== structural maintenance of chromosomes protein 3, putative (PBANKA_0716000) in Plasmodium berghei ==

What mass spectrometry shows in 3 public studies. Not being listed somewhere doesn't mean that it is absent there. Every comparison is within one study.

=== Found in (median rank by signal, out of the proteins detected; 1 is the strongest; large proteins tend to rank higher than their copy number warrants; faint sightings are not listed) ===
schizonts | #670 of 1800 (1 study)
zygotes | #620 of 1200 (1 study)

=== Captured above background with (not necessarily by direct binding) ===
anti-RFP pull-downs from Plasmodium berghei ANKA gametocytes | mCherry-PP1c pull-down vs wild-type control pull-down | 5.7x (n=5)